# MTAP (S-methyl-5'-thioadenosine phosphorylase) in Felis catus

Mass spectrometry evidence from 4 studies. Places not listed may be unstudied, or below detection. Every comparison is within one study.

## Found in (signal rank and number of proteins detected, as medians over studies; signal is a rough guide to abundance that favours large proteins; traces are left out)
- oocytes  rank 470 of 3200 (1 study)
- renal cortex  rank 710 of 2600 (1 study)
- renal medulla  rank 720 of 2400 (1 study)
- skeletal muscle  rank 950 of 2100 (1 study)
- blood serum  rank 890 of 1600 (1 study)
- connective tissue  rank 1100 of 1800 (1 study)